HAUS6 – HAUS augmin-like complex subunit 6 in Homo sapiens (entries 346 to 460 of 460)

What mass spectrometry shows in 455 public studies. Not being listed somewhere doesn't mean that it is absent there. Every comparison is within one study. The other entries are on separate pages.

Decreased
- acidic pH 6.4 vs pH 7.4, both in hypoxia [human SW1222 colorectal cancer cells]: 1.7-fold (n=3)
- PMA-differentiated M0 macrophages vs undifferentiated THP-1 monocytes [PMA-differentiated human THP-1 macrophages vs human THP-1 cells]: 2-fold (n=3)
- Nutlin-3a (24 h) vs DMSO, in parental cells [human U2OS osteosarcoma cells]: 1.5-fold (n=10)
- laminar shear stress vs static [human umbilical vein endothelial cells (HUVEC) cultured under flow or static conditions]: 1.5-fold (n=4)
- aging vs control [human WI-38 fibroblast cells]: 2.7-fold

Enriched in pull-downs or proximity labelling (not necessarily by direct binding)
- 3xFLAG-AMBRA1 pull-down vs 3xFLAG alone, both with pevonedistat [anti-FLAG pull-downs from human CHLA-266 atypical teratoid rhabdoid tumor cells]: 2.8-fold (n=5)
- TurboID-KCNK3 pull-down vs YFP or empty-vector control [streptavidin pull-downs of biotinylated proteins from human cells expressing TurboID constructs]: quantified only in TurboID-KCNK3 (n=4)
- C-terminally tagged ULK1 proximity labeling vs HA-miniTURBO-GFP [miniTURBO proximity-labeling pull-downs from human cells stably expressing HA-miniTURBO constructs]: 3.9-fold (n=3)
- TurboID-PARP7 pull-down vs parental cells without TurboID [streptavidin pull-downs of biotinylated proteins from human HAP1 cells]: quantified only in TurboID-PARP7 (n=3)
- One-STrEP-LGP2 pull-down vs One-STrEP-Cherry pull-down [Strep-tag pull-downs from human HEK293 cells]: quantified only in LGP2 bait (n=3)
- BirA*-FLAG-HDLBP induced (doxycycline) vs uninduced, both with biotin [streptavidin pull-downs of biotinylated proteins from human HEK293 Flp-In T-REx cells carrying BirA*-FLAG-HDLBP]: quantified only in HDLBP BioID (n=2)
- RNPS1 C-terminal deletion-TurboID vs NLS-TurboID control [streptavidin pull-downs of biotinylated proteins from human HEK293 Flp-In T-REx cells expressing FLAG-TurboID constructs]: quantified only in RNPS1 DelC (n=4)
- RNPS1 RRM-TurboID vs NLS-TurboID control [streptavidin pull-downs of biotinylated proteins from human HEK293 Flp-In T-REx cells expressing FLAG-TurboID constructs]: quantified only in RNPS1 RRM (n=4)
- EPOP C-terminal mutant pull-down vs GFP alone [anti-FLAG pull-downs from human HEK293 cells stably expressing FLAG-HA-EPOP vs anti-FLAG pull-downs from human HEK293 cells stably expressing FLAG-HA-GFP]: quantified only in EPOP Cterm mutant (n=4)
- HA-miniTurboID-DPP9 S730A pull-down vs cells without bait, both with thapsigargin [streptavidin pull-downs of biotinylated proteins from human HEK293 DPP9 knockout Flp-In T-REx cells]: quantified only in mTB-DPP9 S730A bait (n=2)
- TurboID-RNF10 (24 h) pull-down vs TurboID-eGFP (6 h induction) pull-down [streptavidin pull-downs of biotinylated proteins from human HEK293 Flp-In cells expressing TurboID-RNF10 vs streptavidin pull-downs of biotinylated proteins from human HEK293 Flp-In cells expressing TurboID-eGFP]: 3.4-fold (n=3)
- BirA*-LSD1 pull-down vs BirA*-NLS [streptavidin pull-downs from human HEK293T cells transiently expressing BirA* fusion proteins]: 7.2-fold (n=3)
- HDAC1-BirA* pull-down vs BirA*-NLS [streptavidin pull-downs from human HEK293T cells transiently expressing BirA* fusion proteins]: 6.1-fold (n=3)
- BirA*-CoREST1 pull-down vs BirA*-NLS [streptavidin pull-downs from human HEK293T cells transiently expressing BirA* fusion proteins]: 3.2-fold (n=3)
- BirA*-PHF21A pull-down vs BirA*-NLS [streptavidin pull-downs from human HEK293T cells transiently expressing BirA* fusion proteins]: 6.1-fold (n=3)
- GFP-TRIB3 pull-down vs GFP alone [anti-GFP pull-downs from human HEK293T cells transiently expressing GFP-fusion proteins]: 12-fold (n=3)
- GFP-TRIB3 N-terminal deletion pull-down vs GFP alone [anti-GFP pull-downs from human HEK293T cells transiently expressing GFP-fusion proteins]: 11-fold (n=3)
- GFP-TRIB3 C-terminal deletion pull-down vs GFP alone [anti-GFP pull-downs from human HEK293T cells transiently expressing GFP-fusion proteins]: 18-fold (n=3)
- miniTurbo-CSNK1G1 (30 min biotin) vs miniTurbo-V5 alone (60 min biotin) [streptavidin pull-downs from human HEK293T cells]: 2.6-fold (n=3)
- PSMA4-BirA* pull-down vs BirA* alone [streptavidin pull-downs from human HEK293T (Flp-In T-REx 293) cells with tetracycline-induced expression of the biotin ligase BirA*, grown with biotin]: 2.6-fold (n=4)
- PSMC2-BirA* pull-down vs BirA* alone [streptavidin pull-downs from human HEK293T (Flp-In T-REx 293) cells with tetracycline-induced expression of the biotin ligase BirA*, grown with biotin]: 8-fold (n=4)
- APEX2-HspB2 with equimolar HspB3 vs APEX2-NLS control [streptavidin pull-downs of biotinylated proteins from human HEK293T cells]: 2.6-fold (n=2)
- TRMT112-BirA* pull-down vs BirA* alone [BioID streptavidin pull-downs from human HEK293T cells]: 3.5-fold (n=5)
- TRMT112-BirA* pull-down vs eGFP-BirA* [BioID streptavidin pull-downs from human HEK293T cells]: 2.3-fold (n=5)
- TurboID::SQSTM1 pull-down vs TurboID alone [streptavidin pull-downs of biotinylated proteins from human HEK-293T cells transduced with lentiviral constructs]: 3.1-fold (n=4)
- BioID1-LRRK2 pull-down vs BioID1 tag alone [BioID1 streptavidin pull-downs from human HEK293T cells]: 2.3-fold (n=8)
- BioID2-LRRK2 pull-down vs BioID2 tag alone [BioID2 streptavidin pull-downs from human HEK293T cells]: 7.2-fold (n=9)
- SunTag-tagged PFN1 C71G vs untagged PFN1 C71G [streptavidin pull-downs from methanol-fixed human HEK293T cells expressing profilin 1 variants, labelled in trans with antibody-APEX2]: 2.1-fold (n=3)
- UltraID-MALT1 wild type vs UltraID-P2A-MALT1 control [streptavidin pull-downs of biotin-labelled proteins from MALT1-knockout Jurkat cells reconstituted with UltraID constructs]: 5-fold (n=3)
- BirA-KINDLIN3 vs wild type, both with biotin [streptavidin pull-downs from human NB4 promyelocytic leukemia cells differentiated with ATRA for 7 days]: 52-fold (n=3)
- BirA-KINDLIN3 vs wild type, both without added biotin [streptavidin pull-downs from human NB4 promyelocytic leukemia cells differentiated with ATRA for 7 days]: 6.1-fold (n=3)
- GFP-WDR34 wild type pull-down vs GFP alone [GFP-Trap pull-downs from human RPE1 WDR34 knockout cells stably expressing GFP-tagged proteins]: 2.1-fold (n=2)
- MX2-TurboID fusion vs TurboID released from MX2 (T2A control), no interferon [streptavidin pull-downs of biotinylated proteins from human U87-MG cells expressing doxycycline-induced MX2 constructs with TurboID]: 2.4-fold (n=4)
- MX2-TurboID fusion vs TurboID released from MX2 (T2A control), both infected with HSV-1 [streptavidin pull-downs of biotinylated proteins from human U87-MG cells expressing doxycycline-induced MX2 constructs with TurboID]: 2.2-fold (n=4)

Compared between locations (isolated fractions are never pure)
- nucleus vs cytosol, resting cells [Homo sapiens CD4+ T cells]: 2.1-fold lower (n=3)
- membrane/organelle fraction vs cytosol, resting cells [Homo sapiens CD4+ T cells]: 2-fold lower (n=3)
- fibroblasts vs iPSCs [Homo sapiens]: 1.6-fold lower (n=3)
- immortalized HCMEC/D3 cells vs primary HBMVEC [Homo sapiens]: 2-fold higher (n=3)
- microsomes vs cell lysate [human HEK293T cells expressing cleavable epitope-tagged REEP5]: 1.3-fold lower (n=3)
- HepG2 cells vs PH5CH hepatocytes [Homo sapiens]: 2.2-fold lower (n=3)
- HT-29 cells vs iPSCs [Homo sapiens]: 1.6-fold lower (n=3)
- skull vs pelvis [Homo sapiens]: 3.4-fold higher (n=15)

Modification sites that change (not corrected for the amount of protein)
- K497 acetylation (Q7Z4H7): HDAC3 knockout with catalytically inactive HDAC3 vs wild type [human HAP1 cells]: 1.4-fold higher (n=3)
- S349 phosphorylation (Q7Z4H7): 30 min anti-IgM stimulation vs unstimulated, both with DMSO solvent [human BL-2 Burkitt lymphoma cells]: 1.5-fold lower (n=2)
- S387 phosphorylation (Q7Z4H7): 10% serum (10 min) vs untreated [human DLD-1 cells]: 2.7-fold lower (n=4)
- S387 phosphorylation (Q7Z4H7): vvDD-IL2 vaccinia virus infection vs mock [human PANC-1 pancreatic carcinoma cells]: 1.5-fold lower (n=4)
- S406 phosphorylation (Q7Z4H7): 10% serum (10 min) vs untreated [human cardiac myocytes (HCM) in culture]: 27-fold higher (n=4)
- S507 phosphorylation (Q7Z4H7): 30 min anti-IgM stimulation vs unstimulated, both with DMSO solvent [human BL-2 Burkitt lymphoma cells]: 1.3-fold lower (n=2)
- S507 phosphorylation (Q7Z4H7): Salmonella infection (2 h) vs uninfected [human HCT116 cells]: 2.2-fold lower (n=3)
- S507 phosphorylation (Q7Z4H7): vvDD-IL2 vaccinia virus infection vs mock [human PANC-1 pancreatic carcinoma cells]: 1.7-fold lower (n=4)
- S507 phosphorylation (Q7Z4H7): DYRK1A(WT)-SFB overexpression vs parental [human RPE-1 retinal pigment epithelial cells]: 2.6-fold lower (n=4)
- S507 phosphorylation (Q7Z4H7): kinase-dead DYRK1A(K188R)-SFB vs wild-type DYRK1A-SFB overexpression [human RPE-1 retinal pigment epithelial cells]: 2.9-fold higher (n=4)
- S507 phosphorylation (Q7Z4H7): LB-100 (4 µM, 12 h) vs untreated [human SW-480 colorectal adenocarcinoma cells]: 2.2-fold higher (n=4)
- S530 phosphorylation (Q7Z4H7): cisplatin for 24 h vs untreated, V5 control cells [human OVCAR5 ovarian cancer cells]: 2.1-fold lower (n=4)
- S530 phosphorylation (Q7Z4H7): cisplatin for 24 h vs untreated, V5-CT45 cells [human OVCAR5 ovarian cancer cells]: 2.1-fold lower (n=4)
- S530 phosphorylation (Q7Z4H7): LB-100 (4 µM, 12 h) vs untreated [human SW-480 colorectal adenocarcinoma cells]: 2.4-fold higher (n=4)
- S552 phosphorylation (Q7Z4H7): cisplatin for 24 h vs untreated, V5-CT45 cells [human OVCAR5 ovarian cancer cells]: 1.6-fold lower (n=4)
- S552 phosphorylation (Q7Z4H7): DYRK1A(WT)-SFB overexpression vs parental [human RPE-1 retinal pigment epithelial cells]: 1.5-fold lower (n=4)
- S552 phosphorylation (Q7Z4H7): kinase-dead DYRK1A(K188R)-SFB vs wild-type DYRK1A-SFB overexpression [human RPE-1 retinal pigment epithelial cells]: 1.7-fold higher (n=4)
- S552 phosphorylation (Q7Z4H7): LB-100 (4 µM, 12 h) vs untreated [human SW-480 colorectal adenocarcinoma cells]: 1.5-fold higher (n=4)
- S624 phosphorylation (Q7Z4H7): okadaic acid vs untreated [human retinal pigment epithelial cells]: 1.5-fold higher (n=3)
- S660 phosphorylation (Q7Z4H7): 10% serum (10 min) vs untreated [human cardiac myocytes (HCM) in culture]: 2.8-fold lower (n=4)
- S660 phosphorylation (Q7Z4H7): 10% serum (10 min) vs untreated [human DLD-1 cells]: 2.3-fold lower (n=4)
- S715 phosphorylation (Q7Z4H7): 30 min anti-IgM stimulation vs unstimulated, both with DMSO solvent [human BL-2 Burkitt lymphoma cells]: 1.5-fold lower (n=2)
- S715 phosphorylation (Q7Z4H7): LB-100 (4 µM, 12 h) vs untreated [human SW-480 colorectal adenocarcinoma cells]: 2.9-fold higher (n=4)
- S742 phosphorylation (Q7Z4H7): 30 min anti-IgM stimulation vs unstimulated, both with DMSO solvent [human BL-2 Burkitt lymphoma cells]: 1.8-fold lower (n=2)
- S805 phosphorylation (Q7Z4H7): 10% serum (10 min) vs untreated [human BT-474 cells]: 1.9-fold higher (n=4)
- S805 phosphorylation (Q7Z4H7): 10% serum (10 min) vs untreated [human cardiac myocytes (HCM) in culture]: 2.3-fold higher (n=4)
- S805 phosphorylation (Q7Z4H7): 10% serum (10 min) vs untreated [human DLD-1 cells]: 2.7-fold higher (n=4)
- S805 phosphorylation (Q7Z4H7): MRTX1257 (24 h) vs DMSO [human NCI-H358 lung cancer cells]: 1.3-fold lower (n=4)
- S805 phosphorylation (Q7Z4H7): 10% serum (10 min) vs untreated [human HaCaT cells]: 1.8-fold higher (n=4)
- S805 phosphorylation (Q7Z4H7): Salmonella infection (30 min) vs uninfected [human HCT116 cells]: 2.3-fold higher (n=3)
- S805 phosphorylation (Q7Z4H7): Salmonella infection (2 h) vs uninfected [human HCT116 cells]: 1.8-fold higher (n=3)
- S805 phosphorylation (Q7Z4H7): USP7 inhibitor (2 h) vs untreated [human retinal pigment epithelial cells]: 1.3-fold higher (n=3)
- S805 phosphorylation (Q7Z4H7): USP7 inhibitor (4 h) vs untreated [human retinal pigment epithelial cells]: 1.3-fold higher (n=2)
- S805 phosphorylation (Q7Z4H7): DYRK1A(WT)-SFB overexpression vs parental [human RPE-1 retinal pigment epithelial cells]: 1.6-fold lower (n=4)
- S805 phosphorylation (Q7Z4H7): kinase-dead DYRK1A(K188R)-SFB vs wild-type DYRK1A-SFB overexpression [human RPE-1 retinal pigment epithelial cells]: 2.2-fold higher (n=4)
- S805 phosphorylation (Q7Z4H7): 10 µM ALGERNON (72 h) vs untreated [human U251 glioblastoma cells]: 1.8-fold higher (n=4)
- S867 phosphorylation (Q7Z4H7): 30 min anti-IgM stimulation vs unstimulated, both with DMSO solvent [human BL-2 Burkitt lymphoma cells]: 1.9-fold higher (n=2)
- S867 phosphorylation (Q7Z4H7): 10% serum (10 min) vs untreated [human DLD-1 cells]: 2-fold higher (n=4)
- S899 phosphorylation (Q7Z4H7): Salmonella infection (2 h) vs uninfected [human HCT116 cells]: 4.6-fold lower (n=3)
- S899 phosphorylation (Q7Z4H7): Salmonella infection for 2 h vs 30 min [human HCT116 cells]: 2.9-fold lower (n=3)
- S906 phosphorylation (Q7Z4H7): Salmonella infection for 2 h vs 30 min [human HCT116 cells]: 1.9-fold lower (n=3)
- S906 phosphorylation (Q7Z4H7): USP7 inhibitor (2 h) vs untreated [human retinal pigment epithelial cells]: 1.4-fold higher (n=3)
- S906 phosphorylation (Q7Z4H7): USP7 inhibitor (4 h) vs untreated [human retinal pigment epithelial cells]: 1.4-fold higher (n=2)
- S906 phosphorylation (Q7Z4H7): okadaic acid vs untreated [human retinal pigment epithelial cells]: 1.8-fold higher (n=3)
- S906 phosphorylation (Q7Z4H7): kinase-dead DYRK1A(K188R)-SFB vs wild-type DYRK1A-SFB overexpression [human RPE-1 retinal pigment epithelial cells]: 2.2-fold higher (n=4)
- S906 phosphorylation (Q7Z4H7): additional 10% serum (10 min) vs untreated [human SU-DHL-4 cells]: 4.9-fold lower (n=4)
- S908 phosphorylation (Q7Z4H7): MRTX1257 (24 h) vs DMSO [human MIA PaCa-2 pancreatic cancer cells]: 1.4-fold lower (n=4)
- S908 phosphorylation (Q7Z4H7): vvDD-IL2 vaccinia virus infection vs mock [human PANC-1 pancreatic carcinoma cells]: 1.3-fold lower (n=4)
- S908 phosphorylation (Q7Z4H7): okadaic acid vs untreated [human retinal pigment epithelial cells]: 2.6-fold higher (n=3)
- S908 phosphorylation (Q7Z4H7): DYRK1B-SFB overexpression (doxycycline, 36 h) vs DYRK1B control line [human RPE1 epithelial cells]: 3.2-fold higher (n=2)
- S908 phosphorylation (Q7Z4H7): kinase-dead DYRK1A(K188R)-SFB vs wild-type DYRK1A-SFB overexpression [human RPE-1 retinal pigment epithelial cells]: 1.5-fold lower (n=4)
- S908 phosphorylation (Q7Z4H7): 8 days vs 0 min of differentiation [human pluripotent stem cells differentiating into cerebral organoids]: 1.5-fold higher (n=4)
- S908 phosphorylation (Q7Z4H7): additional 10% serum (10 min) vs untreated [human SU-DHL-4 cells]: 4.9-fold lower (n=4)
- T584 phosphorylation (Q7Z4H7): 10% serum (10 min) vs untreated [human BT-474 cells]: 1.6-fold higher (n=4)
- T584 phosphorylation (Q7Z4H7): 10% serum (10 min) vs untreated [human cardiac myocytes (HCM) in culture]: 1.6-fold higher (n=4)
- T584 phosphorylation (Q7Z4H7): 10% serum (10 min) vs untreated [human DLD-1 cells]: 1.6-fold higher (n=4)
- T584 phosphorylation (Q7Z4H7): Salmonella infection (30 min) vs uninfected [human HCT116 cells]: 4-fold higher (n=3)
- T584 phosphorylation (Q7Z4H7): Salmonella infection (2 h) vs uninfected [human HCT116 cells]: 1.9-fold higher (n=3)
- T584 phosphorylation (Q7Z4H7): Salmonella infection for 2 h vs 30 min [human HCT116 cells]: 2-fold lower (n=3)
- T584 phosphorylation (Q7Z4H7): calcium ionophore-derived EVs (30 min) vs PBS [human HMEC-1 microvascular endothelial cells]: 1.8-fold lower (n=3)
- T584 phosphorylation (Q7Z4H7): activation for 6 h vs unstimulated [human Jurkat T cells]: 1.9-fold lower (n=3)
- T584 phosphorylation (Q7Z4H7): LB-100 (4 µM, 12 h) vs untreated [human SW-480 colorectal adenocarcinoma cells]: 1.6-fold higher (n=4)
- T584 phosphorylation (Q7Z4H7): 10 µM ALGERNON (72 h) vs untreated [human U251 glioblastoma cells]: 1.6-fold higher (n=4)
- T823 phosphorylation (Q7Z4H7): DYRK1A(WT)-SFB overexpression vs parental [human RPE-1 retinal pigment epithelial cells]: 1.6-fold lower (n=4)
- T823 phosphorylation (Q7Z4H7): kinase-dead DYRK1A(K188R)-SFB vs wild-type DYRK1A-SFB overexpression [human RPE-1 retinal pigment epithelial cells]: 1.8-fold higher (n=4)
- T823 phosphorylation (Q7Z4H7): LB-100 (4 µM, 12 h) vs untreated [human SW-480 colorectal adenocarcinoma cells]: 2.2-fold higher (n=4)
- T858 phosphorylation (Q7Z4H7): 30 min anti-IgM stimulation vs unstimulated, both with DMSO solvent [human BL-2 Burkitt lymphoma cells]: 3.4-fold lower (n=2)
- T858 phosphorylation (Q7Z4H7): 10% serum (10 min) vs untreated [human HaCaT cells]: 3.8-fold lower (n=4)